Title: CEP131 Uncharacterized protein in Gallus gallus

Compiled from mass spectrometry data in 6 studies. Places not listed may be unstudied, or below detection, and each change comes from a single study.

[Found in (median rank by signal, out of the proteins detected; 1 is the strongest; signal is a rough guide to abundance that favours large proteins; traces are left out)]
- midbrain  no. 2200 of 5800 (1 study)
- chondrogenic micromass culture  no. 2300 of 5900 (1 study)
- bursa of Fabricius (Gallus gallus with Reticuloendotheliosis virus)  no. 2900 of 5600 (1 study)
- DT40 cells  no. 4100 of 6100 (1 study)

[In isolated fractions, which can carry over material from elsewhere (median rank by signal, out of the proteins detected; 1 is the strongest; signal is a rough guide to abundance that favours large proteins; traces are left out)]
- DT40 cells, chromatin  no. 1200 of 5700 (1 study)

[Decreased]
- chondrogenic micromass cultures from chicken embryonic limb bud chondroprogenitor cells; day 6 vs day 1 of chondrogenic culture: 2.1-fold (n=3)

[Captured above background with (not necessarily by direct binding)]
- pull-downs of centriolar satellites from sucrose gradient fractions of chicken DT40 cells expressing PCM1-GFP; anti-GFP pull-down of PCM1-GFP vs IgG control pull-down: 3200-fold (n=5)
- pull-downs of centriolar satellites from sucrose gradient fractions of chicken STIL knockout DT40 cells expressing PCM1-GFP; anti-GFP pull-down of PCM1-GFP vs IgG control pull-down, in STIL knockout cells: 4300-fold (n=4)
- pull-downs of centriolar satellites from sucrose gradient fractions of chicken CEP152 knockout DT40 cells expressing PCM1-GFP; anti-GFP pull-down of PCM1-GFP vs IgG control pull-down, in CEP152 knockout cells: 1900-fold (n=3)

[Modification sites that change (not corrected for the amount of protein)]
- S34 phosphorylation (A0A1D5NTB9): chicken embryos (blastoderm); 4 h incubation at 37.8 °C vs diapause: 1.7-fold higher (n=3)